Proteins of Arabidopsis thaliana seedlings after 24 h of light versus dark-grown seedlings [1-227 of 1367]

Etiolated Arabidopsis thaliana Col-0 seedlings grown three days in the dark were illuminated with continuous white light for 24 hours and compared with dark-harvested seedlings. Whole seedlings were analysed by label-free mass spectrometry. By one day of light, seedlings have greened and begun assembling functional photosynthetic complexes.

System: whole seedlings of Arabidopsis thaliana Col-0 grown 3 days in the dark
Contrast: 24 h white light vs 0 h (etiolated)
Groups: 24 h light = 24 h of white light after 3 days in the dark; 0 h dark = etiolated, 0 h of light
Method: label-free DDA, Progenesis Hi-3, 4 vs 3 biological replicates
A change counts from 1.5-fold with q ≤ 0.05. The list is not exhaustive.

Of 5023 proteins tested, 896 were higher and 471 lower in “24 h light” than in “0 h dark”.

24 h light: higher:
At5g38520 (AB hydrolase-1 domain-containing protein) [AT5G38520]: 250x; At5g50100 (Uncharacterized protein At5g50100, chloroplastic) [Q8W485]: 140x; AT1G15820.1: 130x; HDA14 (Histone deacetylase 14, chloroplastic) [Q941D6]: 120x; At4g12830 (AT4g12830/T20K18_180) [AT4G12830]: 49x; At3g19800 (Large ribosomal RNA subunit accumulation protein YCED homolog 2, chloroplastic) [Q9C5M1]: 46x; LHCB5 (Chlorophyll a-b binding protein CP26, chloroplastic) [Q9XF89]: 38x; LHCB1.3 (Chlorophyll a-b binding protein 1, chloroplastic) [P04778]: 36x; UGLYAH ((S)-ureidoglycine aminohydrolase) [Q8GXV5]: 31x; ADS3 (Palmitoyl-monogalactosyldiacylglycerol delta-7 desaturase, chloroplastic) [Q949X0]: 29x; psbA (Photosystem II protein D1) [P83755]: 27x; PSAF (Photosystem I reaction center subunit III, chloroplastic) [Q9SHE8]: 23x; At1g64500 (F1N19.7) [AT1G64500]: 20x; ACA1 (Alpha carbonic anhydrase 1, chloroplastic) [O04846]: 19x; GRXC5 (Glutaredoxin-C5, chloroplastic) [Q8GWS0]: 18x; psaA (Photosystem I P700 chlorophyll a apoprotein A1) [P56766]: 18x; TIR (Toll/interleukin-1 receptor-like protein) [Q9SSN3]: 15x; psbL (Photosystem II reaction center protein L) [P60129]: 15x; SRK2I (Serine/threonine-protein kinase SRK2I) [Q39193]: 14x; At3g59040 (Pentatricopeptide repeat-containing protein At3g59040) [Q9LYT2]: 14x; At1g28400 (F3M18.16) [AT1G28400]: 13x; PSBQ2 (Oxygen-evolving enhancer protein 3-2, chloroplastic) [Q41932]: 13x; At1g57770 (FAD/NAD(P)-binding oxidoreductase family protein) [AT1G57770]: 13x; LHCB2.2/LHCB2.1/LHCB2.4 (Chlorophyll a-b binding protein 2.2, chloroplastic) [Q9S7J7]: 12x; RCA (Ribulose bisphosphate carboxylase/oxygenase activase, chloroplastic) [P10896]: 12x; BCA1 (Beta carbonic anhydrase 1, chloroplastic) [P27140]: 12x.
At3g61870 (Plant/protein) [AT3G61870]: 12x; RBCS-1B (Ribulose bisphosphate carboxylase small subunit 1B, chloroplastic) [P10796]: 11x; At4g24130 ((thale cress) hypothetical protein) [AT4G24130]: 11x; psaD1 (Photosystem I reaction center subunit II-1, chloroplastic) [Q9S7H1]: 11x; EXPB3 (Expansin-B3) [Q9M0I2]: 11x; A3G2XYLT (Anthocyanidin 3-O-glucoside 2'''-O-xylosyltransferase) [Q9LVW3]: 11x; ABCF5/ABCF2 (ABC transporter F family member 5) [Q9LV93]: 11x; CHS (Chalcone synthase) [P13114]: 10x; PSAH2/PSAH1 (Photosystem I reaction center subunit VI-2, chloroplastic) [Q9SUI6]: 10x; CP12-2 (Calvin cycle protein CP12-2, chloroplastic) [Q9LZP9]: 10x; FLS1 (Flavonol synthase/flavanone 3-hydroxylase) [Q96330]: 10x; LHCA2 (Photosystem I chlorophyll a/b-binding protein 2, chloroplastic) [Q9SYW8]: 9.9x; LHCA3 (Photosystem I chlorophyll a/b-binding protein 3-1, chloroplastic) [Q9SY97]: 9.8x; At1g33700 (Non-lysosomal glucosylceramidase) [AT1G33700]: 9.5x; At5g09890 (non-specific serine/threonine protein kinase) [AT5G09890]: 9.5x; ycf4 (Photosystem I assembly protein Ycf4) [P56788]: 9.5x; PSBR (Photosystem II 10 kDa polypeptide, chloroplastic) [P27202]: 9.4x; At2g37240 (Thioredoxin-like protein AAED1, chloroplastic) [Q9ZUU2]: 9.4x; psbB (Photosystem II CP47 reaction center protein) [P56777]: 9.3x; OHP2 (Light-harvesting complex-like protein OHP2, chloroplastic) [Q9FEC1]: 9.3x; TIC62 (Protein TIC 62, chloroplastic) [Q8H0U5]: 9.1x; CRR42 (Protein CHLORORESPIRATORY REDUCTION 42, chloroplastic) [F4K6X0]: 8.9x; rbcL (Ribulose bisphosphate carboxylase large chain) [O03042]: 8.9x; RH7 (DEAD-box ATP-dependent RNA helicase 7) [Q39189]: 8.8x; PSBO2 (Oxygen-evolving enhancer protein 1-2, chloroplastic) [Q9S841]: 8.7x; MIND1 (Septum site-determining protein minD homolog, chloroplastic) [Q9MBA2]: 8.6x.
DXS (1-deoxy-D-xylulose-5-phosphate synthase, chloroplastic) [Q38854]: 8.6x; CURT1B (Protein CURVATURE THYLAKOID 1B, chloroplastic) [Q8LCA1]: 8.5x; At3g04650 (AT3g04650/F7O18_13) [AT3G04650]: 8.4x; RBCS-1A (Ribulose bisphosphate carboxylase small subunit 1A, chloroplastic) [P10795]: 8.3x; At2g27140 (At2g27140) [AT2G27140]: 8.3x; AT5G42660.1 (AT5g42660/MJB21_3): 8.3x; PSBO1 (Oxygen-evolving enhancer protein 1-1, chloroplastic) [P23321]: 8.2x; At1g01970 (Pentatricopeptide repeat-containing protein At1g01970) [Q9LPC4]: 8.2x; PTAC16 (Protein PLASTID TRANSCRIPTIONALLY ACTIVE 16, chloroplastic) [Q9STF2]: 8.1x; LHCA1 (Chlorophyll a-b binding protein 6, chloroplastic) [Q01667]: 8x; CSP41B (Chloroplast stem-loop binding protein of 41 kDa b, chloroplastic) [Q9SA52]: 8x; PSAG (Photosystem I reaction center subunit V, chloroplastic) [Q9S7N7]: 7.9x; LHCB4.1 (Chlorophyll a-b binding protein CP29.1, chloroplastic) [Q07473]: 7.9x; LHCB4.2 (Chlorophyll a-b binding protein CP29.2, chloroplastic) [Q9XF88]: 7.8x; RP1 (Pyruvate, phosphate dikinase regulatory protein 1, chloroplastic) [O49562]: 7.8x; ZEP (Zeaxanthin epoxidase, chloroplastic) [Q9FGC7]: 7.8x; PSBP1 (Oxygen-evolving enhancer protein 2-1, chloroplastic) [Q42029]: 7.7x; HEMA1/HEMA3 (Glutamyl-tRNA reductase 1, chloroplastic) [P42804]: 7.7x; PSAE1 (Photosystem I reaction center subunit IV A, chloroplastic) [Q9S831]: 7.7x; At1g58025 (DNA-binding bromodomain-containing protein) [AT1G58025]: 7.7x; FBA1 (Fructose-bisphosphate aldolase 1, chloroplastic) [Q9SJU4]: 7.6x; SVR3 (Putative elongation factor TypA-like SVR3, chloroplastic) [F4K410]: 7.5x; F3H (Naringenin,2-oxoglutarate 3-dioxygenase) [Q9S818]: 7.5x; UGT79B2/UGT79B4/UGT79B3 (UDP-glycosyltransferase 79B2) [Q9T080]: 7.4x; rpl16 (Large ribosomal subunit protein uL16c) [P56793]: 7.3x; atpA (ATP synthase subunit alpha, chloroplastic) [P56757]: 7.3x.
CHLM (Magnesium protoporphyrin IX methyltransferase, chloroplastic) [Q9SW18]: 7.3x; RBCS-2B (Ribulose bisphosphate carboxylase small subunit 2B, chloroplastic) [P10797]: 7.2x; UGT71B1 (UDP-glycosyltransferase 71B1) [Q9LSY9]: 7.1x; EMB2247 (Valine--tRNA ligase, chloroplastic/mitochondrial 2) [F4KE63]: 7.1x; ndhM (NAD(P)H-quinone oxidoreductase subunit M, chloroplastic) [Q2V2S7]: 7x; NEET (CDGSH iron-sulfur domain-containing protein NEET) [Q9FLI7]: 7x; atpB (ATP synthase subunit beta, chloroplastic) [P19366]: 6.9x; CYP71B6 (Cytochrome P450 71B6) [O65787]: 6.8x; CTPA1 (Carboxyl-terminal-processing peptidase 1, chloroplastic) [F4KHG6]: 6.7x; psbD (Photosystem II D2 protein) [P56761]: 6.7x; GUN4 (Tetrapyrrole-binding protein, chloroplastic) [Q9LX31]: 6.7x; At5g58800 (Probable NAD(P)H dehydrogenase (quinone) FQR1-like 3) [Q9LUX9]: 6.7x; BCA2 (Beta carbonic anhydrase 2, chloroplastic) [P42737]: 6.6x; At2g47710 (Adenine nucleotide alpha hydrolases-like superfamily protein) [AT2G47710]: 6.6x; UGT84A2 (UDP-glycosyltransferase 84A2) [Q9LVF0]: 6.6x; psbC (Photosystem II CP43 reaction center protein) [P56778]: 6.6x; PSAL (Photosystem I reaction center subunit XI, chloroplastic) [Q9SUI4]: 6.6x; KAT5 (3-ketoacyl-CoA thiolase 5, peroxisomal) [Q570C8]: 6.6x; AT2G23670.1: 6.5x; TNO1 (Trans-Golgi network-localized SYP41-interacting protein 1) [F4I9A2]: 6.5x; At5g47190 (Large ribosomal subunit protein bL19cy) [Q8RXX5]: 6.3x; AGT1 (Serine--glyoxylate aminotransferase) [Q56YA5]: 6.3x; CPEFG (Elongation factor G, chloroplastic) [Q9SI75]: 6.2x; psbH (Photosystem II reaction center protein H) [P56780]: 6.2x; At2g16940 (At2g16940) [AT2G16940]: 6.2x; AT2G34430.1: 6.1x.
GSTU1 (Glutathione S-transferase U1) [Q9ZW30]: 6.1x; At4g01037 (Protein WHAT'S THIS FACTOR 1 homolog, chloroplastic) [A0MFS5]: 6x; ATPC1 (ATP synthase gamma chain 1, chloroplastic) [Q01908]: 6x; rpl2-A (Large ribosomal subunit protein uL2cz/uL2cy) [P56791]: 6x; petC (Cytochrome b6-f complex iron-sulfur subunit, chloroplastic) [Q9ZR03]: 6x; CPLS1 (ATP-dependent Clp protease adapter protein CLPS1, chloroplastic) [Q9SX29]: 5.9x; GAPA2 (Glyceraldehyde-3-phosphate dehydrogenase GAPA2, chloroplastic) [Q9LPW0]: 5.9x; At3g53470 (2,3-bisphosphoglycerate-independent phosphoglycerate mutase) [AT3G53470]: 5.8x; PMI1 (Protein PLASTID MOVEMENT IMPAIRED 1) [Q9C8E6]: 5.8x; UGT78D2 (Flavonol 3-O-glucosyltransferase) [Q9LFJ8]: 5.8x.

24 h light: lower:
LTP2 (Non-specific lipid-transfer protein 2) [Q9S7I3]: 530x; PORA (Protochlorophyllide reductase A, chloroplastic) [Q42536]: 22x; MSRB9 (Peptide methionine sulfoxide reductase B9) [Q84JT6]: 19x; AT4G29960.1: 19x; At5g44440 (Berberine bridge enzyme-like 28) [Q9FI21]: 16x; CRK34/CRK14/CRK25/… (Cysteine-rich receptor-like protein kinase 34) [Q9LDQ3]: 16x; DRM1 (Dormancy-associated protein 1) [B9DGG8]: 12x; CRY2 (Cryptochrome-2) [Q96524]: 12x; XI-2/XI-B/XI-H (Myosin-6) [Q9LKB9]: 11x; FAR1 (Fatty acyl-CoA reductase 1) [Q39152]: 9.9x; MIOX2 (Inositol oxygenase 2) [O82200]: 9.7x.
TPS30 (Terpenoid synthase 30) [Q9LH31]: 9.3x; MTACP1 (Acyl carrier protein 1, mitochondrial) [P53665]: 8.6x; FACE1 (CAAX prenyl protease 1 homolog) [Q8RX88]: 7.9x; TFCE (Tubulin-folding cofactor E) [Q8GRL7]: 7.8x; THAL (Protein THALLO) [Q8L3P4]: 7.3x; NFYB1 (Nuclear transcription factor Y subunit B-1) [Q9SLG0]: 6.6x; At1g23170 (Uncharacterized protein) [AT1G23170]: 6.4x; ATS3 (Embryo-specific protein ATS3) [Q9LYP6]: 6.2x; At1g70820 (phosphoglucomutase (alpha-D-glucose-1,6-bisphosphate-dependent)) [AT1G70820]: 6.2x; NPF6.3 (Protein NRT1/ PTR FAMILY 6.3) [Q05085]: 6.2x; GRP3S (Glycine-rich protein 3 short isoform) [Q9ZSJ6]: 5.8x.
AT2S4 (2S seed storage protein 4) [P15460]: 5.1x; OBAP1B (Oil body-associated protein 1B) [Q8GWR2]: 4.8x; AT1G11600.1: 4.5x; ERD15 (Protein EARLY RESPONSIVE TO DEHYDRATION 15) [Q39096]: 4.4x; CRA1 (12S seed storage protein CRA1) [P15455]: 4.4x; At5g13260 (Coiled-coil domain-containing protein SCD2) [AT5G13260]: 4.2x; AT1G51850.2: 4.2x; CRC (12S seed storage protein CRC) [Q96318]: 4.2x; At4g26220 (Probable caffeoyl-CoA O-methyltransferase At4g26220) [Q9C5D7]: 4.1x; At1g77330 (1-aminocyclopropane-1-carboxylate oxidase 5) [Q0WPW4]: 4.1x; AT2S1 (2S seed storage protein 1) [P15457]: 4x.
SCPL9 (Serine carboxypeptidase-like 9) [O64811]: 4x; At1g65090 (Nucleolin) [AT1G65090]: 4x; ERD3 (Probable methyltransferase PMT21) [Q94II3]: 4x; AT3G08670.1: 3.9x; ADF4 (Actin-depolymerizing factor 4) [Q9ZSK3]: 3.9x; SETH3 (Probable arabinose 5-phosphate isomerase) [Q9M1T1]: 3.9x; RDL3 (Probable cysteine protease RDL3) [Q9LXW3]: 3.9x; MEE14 (CCG-binding protein 1) [Q9XIM0]: 3.7x; TUBB1 (Tubulin beta-1 chain) [P12411]: 3.7x; EXL3 (GDSL esterase/lipase EXL3) [Q94CH6]: 3.7x; At1g03920 (non-specific serine/threonine protein kinase) [AT1G03920]: 3.7x.
At5g57000 (Uncharacterized protein At5g57000) [AT5G57000]: 3.6x; AT4G23820.1: 3.6x; OL2 (Oleosin 20.3 kDa) [Q42431]: 3.5x; ASMT (Acetylserotonin O-methyltransferase) [Q9T003]: 3.4x; At1g73120 (At1g73120) [AT1G73120]: 3.4x; AIG2LA (AIG2-like protein A) [Q9FIX2]: 3.4x; SDC (Serine decarboxylase) [Q9MA74]: 3.4x; SMP1 (SEED MATURATION PROTEIN 1) [Q9LE44]: 3.3x; CRB (12S seed storage protein CRB) [P15456]: 3.3x; At2g25890 (Oleosin) [AT2G25890]: 3.3x; LEA29 (Late embryogenesis abundant protein 29) [Q9LW12]: 3.2x.
GAT1_2.1 (Putative glutamine amidotransferase GAT1_2.1) [Q8H0Z4]: 3.1x; CPK10/CPK30 (Calcium-dependent protein kinase 10) [Q9M9V8]: 3.1x; PMEI7 (Pectinesterase inhibitor 7) [Q9SB37]: 3.1x; XEG113 (Arabinosyltransferase XEG113) [Q8VXZ5]: 3x; At1g04660 (Uncharacterized protein) [AT1G04660]: 3x; HSP17.7 (17.7 kDa class II heat shock protein) [O81822]: 3x; At1g76060 (Uncharacterized protein At1g76060) [AT1G76060]: 2.9x; PER1 (1-Cys peroxiredoxin PER1) [O04005]: 2.9x; UGT71C1 (Flavonol 3-O-glucosyltransferase UGT71C1) [O82381]: 2.9x; At3g16200 (DNA-directed RNA polymerase subunit beta) [AT3G16200]: 2.9x; At1g56440 (TPR5) [AT1G56440]: 2.9x.
GMD1 (GDP-mannose 4,6 dehydratase 1) [Q9SNY3]: 2.9x; GDPD2 (Glycerophosphodiester phosphodiesterase GDPD2) [Q9FLM1]: 2.9x; At5g28220 (ER membrane protein complex subunit 2) [AT5G28220]: 2.8x; RHM3 (Trifunctional UDP-glucose 4,6-dehydratase/UDP-4-keto-6-deoxy-D-glucose 3,5-epimerase/UDP-4-keto-L-rhamnose-reductase RHM3) [Q9LH76]: 2.8x; EM6 (Em-like protein GEA6) [Q02973]: 2.8x; XTH25 (Probable xyloglucan endotransglucosylase/hydrolase protein 25) [Q38907]: 2.8x; CRD (12S seed storage protein CRD) [Q9ZWA9]: 2.7x; ABCB19 (ABC transporter B family member 19) [Q9LJX0]: 2.7x; At1g69526 (S-adenosyl-L-methionine-dependent methyltransferases superfamily protein) [AT1G69526]: 2.7x; PXC3 (Leucine-rich repeat receptor-like tyrosine-protein kinase PXC3) [O22938]: 2.7x; PDIL5-4 (Protein disulfide-isomerase 5-4) [Q9T042]: 2.7x.
At5g45670 (GDSL esterase/lipase At5g45670) [Q9FK75]: 2.7x; SSL5 (Protein STRICTOSIDINE SYNTHASE-LIKE 5) [Q9CAZ7]: 2.7x; CSLD3 (Cellulose synthase-like protein D3) [Q9M9M4]: 2.7x; EXO (Protein EXORDIUM) [Q9ZPE7]: 2.7x; AT3G49800.1: 2.6x; EXPB1 (Expansin-B1) [Q9SKU2]: 2.6x; At2g23110 (At2g23110) [AT2G23110]: 2.6x; HSP17.4A/HSP17.6B (17.4 kDa class I heat shock protein) [P19036]: 2.6x; At1g64390 (Endoglucanase 6) [Q42059]: 2.6x; PATL5 (Patellin-5) [Q9M0R2]: 2.6x; SPR1 (Protein SPIRAL1) [Q9SJW3]: 2.6x.
SCD1 (DENN domain and WD repeat-containing protein SCD1) [Q8RXA7]: 2.6x; At4g30600 (AT4g30600/F17I23_60) [AT4G30600]: 2.6x; DRT100 (DNA damage-repair/toleration protein DRT100) [Q00874]: 2.5x; At1g31850 (Probable methyltransferase PMT20) [Q9C6S7]: 2.5x; PME36 (Probable pectinesterase/pectinesterase inhibitor 36) [Q84R10]: 2.5x; At3g02480 (Stress-induced protein KIN2-like) [AT3G02480]: 2.5x; At4g12770 (Auxilin-related protein 2) [Q0WQ57]: 2.5x; At2g18540 (Vicilin-like seed storage protein At2g18540) [F4IQK5]: 2.5x; PILS5 (Protein PIN-LIKES 5) [Q9SHL8]: 2.5x; NRT3.1 (High-affinity nitrate transporter 3.1) [Q9FGS5]: 2.5x; AT5G05480.1: 2.5x.
At5g42290 (Uncharacterized protein) [AT5G42290]: 2.4x; At5g43390 (Plant/T31B5-30 protein) [AT5G43390]: 2.4x; At5g40420 (Oleosin 21.2 kDa) [Q39165]: 2.4x; CYP83B1 (Cytochrome P450 83B1) [O65782]: 2.4x; WAT1 (Protein WALLS ARE THIN 1) [Q94AP3]: 2.4x; ChlADR1 (NADPH-dependent aldehyde reductase 1, chloroplastic) [Q9FZ42]: 2.4x; At3g01570 (Oleosin 5) [Q9SS98]: 2.4x; PAP85 (Vicilin-like seed storage protein At3g22640) [Q9LUJ7]: 2.4x; XTH23 (Probable xyloglucan endotransglucosylase/hydrolase protein 23) [Q38910]: 2.4x; VPS51 (Vacuolar protein sorting-associated protein 51 homolog) [Q0WQ75]: 2.4x; At3g48460 (GDSL esterase/lipase At3g48460) [Q9STM6]: 2.4x.
LIP2 (Octanoyltransferase LIP2, mitochondrial) [Q9SXP7]: 2.3x; THE1 (Receptor-like protein kinase THESEUS 1) [Q9LK35]: 2.3x; PME44 (Probable pectinesterase/pectinesterase inhibitor 44) [Q9SMY7]: 2.3x.

Light-harvesting proteins, photosystem subunits, Rubisco activase and chloroplast carbonic anhydrases rise, some from barely detectable levels in the dark, which makes their fold changes very large. Seed-derived proteins such as the 12S globulin CRA1, the 2S albumin AT2S4 and oil-body-associated OBAP1B decline as reserves are consumed.